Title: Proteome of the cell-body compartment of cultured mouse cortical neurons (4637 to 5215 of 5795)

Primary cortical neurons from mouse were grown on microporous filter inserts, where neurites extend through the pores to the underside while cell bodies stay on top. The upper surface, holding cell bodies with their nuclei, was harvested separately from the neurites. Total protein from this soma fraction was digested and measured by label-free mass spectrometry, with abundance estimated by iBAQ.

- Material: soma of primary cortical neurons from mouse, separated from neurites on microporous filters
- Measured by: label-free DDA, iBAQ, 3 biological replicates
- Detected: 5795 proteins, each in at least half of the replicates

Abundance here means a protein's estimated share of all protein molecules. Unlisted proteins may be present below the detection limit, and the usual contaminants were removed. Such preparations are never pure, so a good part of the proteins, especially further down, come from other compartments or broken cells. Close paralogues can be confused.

Ppp1r12c: 5.1 ppm; Tpgs1: 5.1 ppm; Anapc7: 5.1 ppm; Zcchc8: 5.1 ppm; Kctd17: 5.1 ppm; Entpd4: 5.1 ppm; Cdkn2aip: 5.1 ppm; Ndfip2: 5.1 ppm, seen in 2 of 3.
Znf346: 5.1 ppm; Atg2b: 5.1 ppm; Msto1: 5.1 ppm; Xpr1: 5.1 ppm; Nhlrc2: 5 ppm; Large1: 5 ppm; Ppp2r2d: 5 ppm; Tbl1xr1: 5 ppm.
Atp11c: 5 ppm; Med4: 5 ppm; Dlgap2: 5 ppm; Hectd1: 5 ppm; Nelfcd: 5 ppm; Extl3: 5 ppm; Tmem245: 5 ppm; Casd1: 5 ppm.
Ubac2: 5 ppm; Morf4l1: 5 ppm; Sec24d: 5 ppm; Lsm11: 5 ppm; Hexim1: 5 ppm; Nubpl: 5 ppm; Slc7a3: 5 ppm; Aftph: 5 ppm.
Sgsm3: 4.9 ppm; Tab1: 4.9 ppm; Plod3: 4.9 ppm; Tmtc4: 4.9 ppm; Tex2: 4.9 ppm; Cyhr1: 4.9 ppm; Rpf2: 4.9 ppm; Kcnj3: 4.9 ppm, seen in 2 of 3.
Hook2: 4.9 ppm; Ogfod1: 4.9 ppm; Scube1: 4.9 ppm; Srcin1: 4.9 ppm; Zrsr2-ps1/Zrsr2: 4.9 ppm; Myo5b: 4.8 ppm; Acvr1: 4.8 ppm; Dph1: 4.8 ppm.
Ksr2: 4.8 ppm; Reln: 4.8 ppm; Stard5: 4.8 ppm; Vps37a: 4.8 ppm; Tut7: 4.8 ppm; Scaf8: 4.8 ppm; Mctp1: 4.8 ppm; Kctd1: 4.8 ppm, seen in 2 of 3.
Slc35f6: 4.8 ppm; Supt6h: 4.8 ppm; Noc4l: 4.8 ppm; Ric8b: 4.7 ppm; Tsc22d3: 4.7 ppm, seen in 2 of 3; Q8C3W1 (Uncharacterized protein C1orf198 homolog): 4.7 ppm; Clcn5: 4.7 ppm; Npc1: 4.7 ppm.
Nbas: 4.7 ppm; Gpr180: 4.7 ppm; Golim4: 4.7 ppm; Thoc2: 4.7 ppm; Hsdl2: 4.7 ppm; Ajap1: 4.7 ppm; Adamts3: 4.7 ppm; Rnf123: 4.7 ppm.
Exosc1: 4.7 ppm, seen in 2 of 3; Slc36a4: 4.7 ppm; Ctr9: 4.7 ppm; Cdc40: 4.7 ppm; Dolk: 4.7 ppm; B3glct: 4.7 ppm; Fmr1: 4.7 ppm; Cnot6l: 4.6 ppm.
Akap9: 4.6 ppm; Tmem143: 4.6 ppm; Pex16: 4.6 ppm; Kcnq2: 4.6 ppm; Trrap: 4.6 ppm; Trim33: 4.6 ppm; Mdm4: 4.6 ppm; Cwc22: 4.6 ppm.
Atp6v0a2: 4.6 ppm; Hscb: 4.6 ppm, seen in 2 of 3; Ptpn12: 4.6 ppm; Nudt8: 4.6 ppm; Slc30a6: 4.6 ppm; Map7: 4.6 ppm; Rbm26: 4.6 ppm; Qsox2: 4.6 ppm.
Smad2/Smad3: 4.6 ppm; Tmem209: 4.6 ppm; Man1b1: 4.5 ppm; Anxa3: 4.5 ppm; Pigg: 4.5 ppm; Xpo6: 4.5 ppm; Stat2: 4.5 ppm; Jakmip2: 4.5 ppm.
Sptlc2: 4.5 ppm; Mob2: 4.5 ppm; Cnnm4: 4.5 ppm; Unc45a: 4.5 ppm; Tmem62: 4.5 ppm; Dnajb14: 4.5 ppm; Vps9d1: 4.5 ppm; Kat7: 4.5 ppm.
Samd14: 4.5 ppm, seen in 2 of 3; Btbd10: 4.5 ppm, seen in 2 of 3; Pcm1: 4.5 ppm; Gfod2: 4.5 ppm; Ephb6: 4.4 ppm; Nup214: 4.4 ppm; Ano8: 4.4 ppm; Mrm3: 4.4 ppm.
Spag7: 4.4 ppm, seen in 2 of 3; Rnft2: 4.4 ppm; Kcnb1: 4.4 ppm; Pex6: 4.4 ppm; Lyrm7: 4.4 ppm, seen in 2 of 3; Ipo13: 4.4 ppm; Ttc27: 4.4 ppm; Vwa8: 4.4 ppm.
Mmp17: 4.4 ppm; Slc2a8: 4.4 ppm; Utp18: 4.4 ppm; Cert1: 4.4 ppm; Syngap1: 4.4 ppm; Sltm: 4.4 ppm; Mprip: 4.3 ppm; Dcun1d5: 4.3 ppm.
Fat4: 4.3 ppm; IntS13: 4.3 ppm; Nos1ap: 4.3 ppm; Dpf2: 4.3 ppm; Wdr43: 4.3 ppm; Spag17: 4.3 ppm, seen in 2 of 3; Hgh1: 4.3 ppm; Slc12a6: 4.3 ppm.
Fam117b: 4.3 ppm; Spata2l: 4.3 ppm; Rmnd1: 4.3 ppm; Nxn: 4.3 ppm; Shisa6: 4.3 ppm; Numb: 4.3 ppm; Fbxo10: 4.3 ppm; Kiaa0319: 4.3 ppm.
Map4k3: 4.3 ppm; Dcx: 4.3 ppm; Specc1l: 4.3 ppm; Tmem164: 4.2 ppm, seen in 2 of 3; Afg1l: 4.2 ppm; Znf532: 4.2 ppm; Tmem121b: 4.2 ppm; Mindy3: 4.2 ppm, seen in 2 of 3.
Fcsk: 4.2 ppm; Gcc2: 4.2 ppm; Dclk2: 4.2 ppm; Cemip: 4.2 ppm; Tdrd3: 4.2 ppm; Noa1: 4.2 ppm; Antkmt: 4.2 ppm; Pusl1: 4.2 ppm.
Snupn: 4.2 ppm; Telo2: 4.2 ppm; Larp7: 4.2 ppm; Cntn2: 4.2 ppm; Fuca2: 4.2 ppm; Gne: 4.2 ppm; Acot8: 4.1 ppm; Noc3l: 4.1 ppm.
Mfap3/Mfap3l: 4.1 ppm; Ppp4r3a: 4.1 ppm; Mief1: 4.1 ppm; Stard3nl: 4.1 ppm; B3galnt1: 4.1 ppm; Sos1: 4.1 ppm; Lig3: 4.1 ppm; Plxdc2: 4.1 ppm.
Klhl6: 4.1 ppm, seen in 2 of 3; Foxk2: 4.1 ppm; Pfkfb2: 4.1 ppm; Paf1: 4.1 ppm; Fah: 4.1 ppm; Fgfr1op2: 4.1 ppm; Arhgap21: 4.1 ppm; Clmp: 4.1 ppm.
Slc29a4: 4.1 ppm; Smarca5: 4.1 ppm; Cyb5r4: 4.1 ppm; Syne1: 4 ppm; Ints4: 4 ppm; Fig4: 4 ppm; Iqsec3: 4 ppm; Slc25a40: 4 ppm.
Igfbp2: 4 ppm; Xrcc1: 4 ppm; Papola/Papolb: 4 ppm; Scly: 4 ppm; Wdr33: 4 ppm; Akt2: 4 ppm; Exosc8: 4 ppm; Ddx18: 4 ppm.
Pdia5: 4 ppm; Rad21: 4 ppm; Chn2: 4 ppm; Arhgap33: 4 ppm; Pank4: 4 ppm; Dapk1: 4 ppm; Arpin: 4 ppm; Neto2: 3.9 ppm.
Rbm10: 3.9 ppm; Tub: 3.9 ppm; Lonp2: 3.9 ppm; Kcnj4: 3.9 ppm; Lrrtm4: 3.9 ppm; Dctpp1: 3.9 ppm; Mkln1: 3.9 ppm; Parva: 3.9 ppm.
Mroh1: 3.9 ppm; Polr2a: 3.9 ppm; Rnf220: 3.9 ppm; Rbbp5: 3.9 ppm; Vps13a: 3.9 ppm; Unc5a: 3.9 ppm; Cog3: 3.9 ppm; Arid1b: 3.9 ppm.
Yy1/Zfp42/Yy2: 3.9 ppm; Glra2: 3.9 ppm; Vps13c: 3.8 ppm; Calcoco1: 3.8 ppm; Serinc3: 3.8 ppm, seen in 2 of 3; Hdac3: 3.8 ppm; Q9D9H8 (Mitochondrial protein C2orf69 homolog): 3.8 ppm; Ftl1: 3.8 ppm.
Septin3: 3.8 ppm; Rusf1: 3.8 ppm; Usp8: 3.8 ppm; Ddhd1: 3.8 ppm, seen in 2 of 3; Ankrd44: 3.8 ppm; Tacc1: 3.8 ppm; Hdac5: 3.8 ppm; Stk38: 3.8 ppm, seen in 2 of 3.
Sts: 3.8 ppm; Septin5: 3.8 ppm; Rassf2: 3.8 ppm; Ptprz1: 3.8 ppm; Gpc6: 3.8 ppm; Usp34: 3.8 ppm; Ttbk1: 3.7 ppm; Arglu1: 3.7 ppm, seen in 2 of 3.
Foxk1: 3.7 ppm; Decr1: 3.7 ppm; Usp31: 3.7 ppm; Nt5dc2: 3.7 ppm; Acsl5: 3.7 ppm; Ints1: 3.7 ppm; Cdk7: 3.7 ppm, seen in 2 of 3; Smg1: 3.7 ppm.
Gtf2f1: 3.7 ppm; Pacc1: 3.7 ppm; Mrpl35: 3.7 ppm, seen in 2 of 3; Dzip3: 3.7 ppm; Pes1: 3.7 ppm; Tubgcp2: 3.7 ppm; Pnisr: 3.7 ppm; Slc35c1: 3.7 ppm.
Tmeff2: 3.6 ppm; Pi4kb: 3.6 ppm; Bag4: 3.6 ppm, seen in 2 of 3; Usp32: 3.6 ppm; Kifc2: 3.6 ppm; Ints9: 3.6 ppm; St8sia2: 3.6 ppm; Nrxn2: 3.6 ppm.
Ubxn7: 3.6 ppm; 4933434E20Rik: 3.6 ppm, seen in 2 of 3; Nat10: 3.6 ppm; Strada: 3.6 ppm; Magi3: 3.6 ppm; Rnf181: 3.6 ppm; Fam171a1: 3.6 ppm; Slc4a3: 3.6 ppm.
Cdc27: 3.6 ppm; Cic: 3.6 ppm; Frmd4b: 3.6 ppm; Trmt1l: 3.6 ppm; Pias2: 3.6 ppm; Unc5c: 3.5 ppm; Sdk2: 3.5 ppm; Snx25: 3.5 ppm.
Rasgrf1: 3.5 ppm; Sez6: 3.5 ppm; Gemin6: 3.5 ppm, seen in 2 of 3; B3gat1: 3.5 ppm; Hs1bp3: 3.5 ppm; Fbxw5: 3.5 ppm; Serpinf1: 3.5 ppm, seen in 2 of 3; Skt: 3.5 ppm.
Keap1: 3.5 ppm; Cbx6: 3.5 ppm; Itga6: 3.5 ppm; Kiaa1671: 3.5 ppm, seen in 2 of 3; Asic2: 3.5 ppm; Bod1: 3.5 ppm; Hcn2: 3.5 ppm; Fbxl2: 3.4 ppm.
Slc1a5: 3.4 ppm; Rims1: 3.4 ppm; Tbc1d5: 3.4 ppm; Phldb1: 3.4 ppm; Mtg1: 3.4 ppm; Ehd4: 3.4 ppm; Tbc1d15: 3.4 ppm; Polr2g: 3.4 ppm.
Sppl2b: 3.4 ppm; Zfyve19: 3.4 ppm; Gpc5: 3.4 ppm; Prpf18: 3.4 ppm; Lipa: 3.4 ppm; Ica1l: 3.4 ppm; Glce: 3.4 ppm; Ndnf: 3.4 ppm, seen in 2 of 3.
Sin3a: 3.4 ppm; Ddx19a: 3.4 ppm; Gatb: 3.3 ppm; Uvrag: 3.3 ppm; Fbxo6: 3.3 ppm; Cnp: 3.3 ppm; Gtpbp4: 3.3 ppm; Tmem132b: 3.3 ppm.
Abca2: 3.3 ppm; Rab36: 3.3 ppm, seen in 2 of 3; Plcb4: 3.3 ppm; Xab2: 3.3 ppm; Dmxl1: 3.3 ppm; Rabl3: 3.3 ppm, seen in 2 of 3; Nup188: 3.3 ppm; Eif4g2: 3.3 ppm.
Kazn: 3.3 ppm; Atf7ip: 3.3 ppm; Arhgef17: 3.3 ppm; Grin2a: 3.3 ppm; Scaf4: 3.3 ppm; Nup107: 3.3 ppm; Usp20: 3.3 ppm; Hydin: 3.2 ppm.
Nrip3: 3.2 ppm, seen in 2 of 3; Gtf2b: 3.2 ppm; Mto1: 3.2 ppm; Chd5: 3.2 ppm; Heatr3: 3.2 ppm; Ncoa7: 3.2 ppm; Mettl13: 3.2 ppm; Peak1: 3.2 ppm, seen in 2 of 3.
Uckl1: 3.2 ppm; Itgav: 3.2 ppm; Sap130: 3.2 ppm; Herc2: 3.2 ppm; Slc44a2: 3.2 ppm; Dennd1a: 3.2 ppm; Adgrg1: 3.2 ppm; Ikbkb: 3.2 ppm.
Mdga1: 3.2 ppm; Jph4: 3.1 ppm; Enox1: 3.1 ppm; Tm2d3: 3.1 ppm; Sfrp1: 3.1 ppm, seen in 2 of 3; Tnrc6b: 3.1 ppm; Slc6a9: 3.1 ppm, seen in 2 of 3; Naglu: 3.1 ppm, seen in 2 of 3.
Slc4a1ap: 3.1 ppm; Dgkh: 3.1 ppm; Trpc4ap: 3.1 ppm; Fmnl1: 3.1 ppm; Rasgef1a: 3.1 ppm; Gtf2e2: 3.1 ppm; Lrrfip2: 3.1 ppm, seen in 2 of 3; Adcy6: 3.1 ppm.
Hmgn5: 3.1 ppm, seen in 2 of 3; Fastkd5: 3.1 ppm; Rnf157: 3.1 ppm, seen in 2 of 3; Zfyve9: 3 ppm; Pak1ip1: 3 ppm; Aqr: 3 ppm; Polr1a: 3 ppm; Suds3: 3 ppm, seen in 2 of 3.
Pofut1: 3 ppm; Ercc2: 3 ppm; Nifk: 3 ppm, seen in 2 of 3; Zmym2: 3 ppm; Ulk3: 3 ppm; Smcr8: 3 ppm; Csnk1g3: 3 ppm; Trabd: 3 ppm.
Ksr1: 3 ppm; Iws1: 3 ppm; Golm1: 3 ppm; Pus7: 3 ppm; Bmi1/Pcgf2: 3 ppm, seen in 2 of 3; Nnmt: 3 ppm, seen in 2 of 3; Vcam1: 3 ppm; Pbrm1: 3 ppm.
Adgrl2: 3 ppm; Sorl1: 3 ppm; Fam234a: 3 ppm, seen in 2 of 3; Rftn1: 3 ppm; Epb41l2: 3 ppm; Prkaa1: 2.9 ppm; Hdac9: 2.9 ppm; Klhl18: 2.9 ppm.
Nop14: 2.9 ppm; Asph: 2.9 ppm; Kcnd1: 2.9 ppm; Armt1: 2.9 ppm; Taf10: 2.9 ppm, seen in 2 of 3; Rxrb: 2.9 ppm; Lonrf2: 2.9 ppm; Unc5d: 2.9 ppm.
Rmc1: 2.9 ppm; Bmp1: 2.9 ppm; Osbpl3: 2.9 ppm; Sil1: 2.9 ppm; Ints14: 2.9 ppm; Dpf1: 2.9 ppm; Sidt1: 2.9 ppm; Dhx38: 2.9 ppm.
Exosc10: 2.9 ppm; Ldlr: 2.9 ppm, seen in 2 of 3; Nelfb: 2.8 ppm; Mylk: 2.8 ppm; Klc4: 2.8 ppm, seen in 2 of 3; Rab40c: 2.8 ppm; Tbl3: 2.8 ppm; Smarcc1: 2.8 ppm.
Epb41l3: 2.8 ppm; Wwc1: 2.8 ppm; Yars: 2.8 ppm; Dph5: 2.8 ppm; Brd4: 2.8 ppm; Irf2bp2: 2.8 ppm; Prkab1: 2.8 ppm, seen in 2 of 3; Skic2: 2.8 ppm.
Ankzf1: 2.8 ppm; Tasp1: 2.8 ppm; Map3k7: 2.8 ppm; Rgs19: 2.8 ppm; Tmem259: 2.8 ppm; Fbxl20: 2.8 ppm; Chst2: 2.8 ppm; Cul9: 2.8 ppm.
Ppip5k2: 2.8 ppm; Nol6: 2.8 ppm; Enah: 2.7 ppm; Kcna1: 2.7 ppm; Tgoln1/Tgoln2: 2.7 ppm; Vps13d: 2.7 ppm; Eif4enif1: 2.7 ppm; Pcif1: 2.7 ppm.
Csmd1: 2.7 ppm; Myt1l: 2.7 ppm; Gca: 2.7 ppm, seen in 2 of 3; Rrm1: 2.7 ppm; Crot: 2.7 ppm; Casp7: 2.7 ppm; Xpo4: 2.7 ppm; Mtcl2: 2.7 ppm.
Sgsm2: 2.7 ppm; Slc30a7: 2.7 ppm, seen in 2 of 3; Brap: 2.7 ppm; Rps6ka3: 2.7 ppm; Tyw1: 2.7 ppm; Safb2: 2.7 ppm; Map3k4: 2.7 ppm; Phax: 2.7 ppm, seen in 2 of 3.
Dusp14: 2.7 ppm; Prelp: 2.7 ppm; Rcan2: 2.6 ppm, seen in 2 of 3; B3galt6: 2.6 ppm, seen in 2 of 3; Amn1: 2.6 ppm; Enc1: 2.6 ppm; Gpr89: 2.6 ppm, seen in 2 of 3; Ctdp1: 2.6 ppm.
Ppp1r18: 2.6 ppm, seen in 2 of 3; Limk1: 2.6 ppm, seen in 2 of 3; Ccnt1: 2.6 ppm; Csmd2: 2.6 ppm; Atpaf2: 2.6 ppm, seen in 2 of 3; Sh3bp4: 2.6 ppm; Mboat2: 2.6 ppm; Mad2l1: 2.6 ppm, seen in 2 of 3.
Ivns1abp: 2.6 ppm; Asap2: 2.6 ppm; Nyap1: 2.6 ppm; Mib1: 2.6 ppm; Slc6a7: 2.6 ppm; Sema4b: 2.6 ppm, seen in 2 of 3; Icmt: 2.6 ppm, seen in 2 of 3; Rpgr: 2.6 ppm.
Med17: 2.6 ppm; Golph3l: 2.5 ppm, seen in 2 of 3; Gpn1: 2.5 ppm, seen in 2 of 3; Tubgcp3: 2.5 ppm; Mapk8ip2: 2.5 ppm; Mtfmt: 2.5 ppm; Wdr81: 2.5 ppm; Abca5: 2.5 ppm.
Cdk14: 2.5 ppm, seen in 2 of 3; Klhl26: 2.5 ppm; Sephs2: 2.5 ppm, seen in 2 of 3; Sac3d1: 2.5 ppm; Cgref1: 2.5 ppm, seen in 2 of 3; Pik3cb: 2.5 ppm; Mef2a: 2.5 ppm; Tbr1: 2.5 ppm.
Leo1: 2.5 ppm; Acox3: 2.5 ppm, seen in 2 of 3; Ap3b1: 2.5 ppm; Klhdc2: 2.5 ppm; Numa1: 2.5 ppm; Cntn6: 2.4 ppm; Tcof1: 2.4 ppm; Ikbkg: 2.4 ppm.
Usp12: 2.4 ppm; Ag2: 2.4 ppm; Itsn2: 2.4 ppm; Agps: 2.4 ppm; Uevld: 2.4 ppm, seen in 2 of 3; Ephb3: 2.4 ppm; Slc4a4: 2.4 ppm; Pcdhac2: 2.4 ppm.
Ptcd1: 2.4 ppm; Lztr1: 2.4 ppm; Poglut3: 2.4 ppm; Lrrc8d: 2.4 ppm; Trmt6: 2.4 ppm; Sh2d3c: 2.4 ppm; Cntn3: 2.4 ppm; Grb10: 2.4 ppm.
Clip4: 2.4 ppm; Stim2: 2.4 ppm; Ppp2r2b: 2.4 ppm; Znfx1: 2.4 ppm; Lipt1: 2.4 ppm; Golga1: 2.4 ppm; Tktl1: 2.4 ppm; Kcna6: 2.4 ppm.
Fgd1: 2.3 ppm; Trim35: 2.3 ppm; Zfp512b: 2.3 ppm; Snx19: 2.3 ppm; Slmap: 2.3 ppm; Neu1: 2.3 ppm, seen in 2 of 3; Lmo7: 2.3 ppm; Gtf2h4: 2.3 ppm.
Anxa11: 2.3 ppm, seen in 2 of 3; Yrdc: 2.3 ppm; Rnf20: 2.3 ppm; AW551984: 2.3 ppm; Tbc1d7: 2.3 ppm; Stk38l: 2.3 ppm; Hectd2: 2.3 ppm; Exosc7: 2.3 ppm.
Tmem135: 2.3 ppm; Ndufaf6: 2.3 ppm; Map2k5: 2.3 ppm, seen in 2 of 3; Prc1: 2.3 ppm; Otud7a: 2.3 ppm; Eif2s3y: 2.3 ppm, seen in 2 of 3; Ddx25: 2.2 ppm; Upf2: 2.2 ppm.
Anks1b: 2.2 ppm; Hs3st1: 2.2 ppm, seen in 2 of 3; Prorp: 2.2 ppm.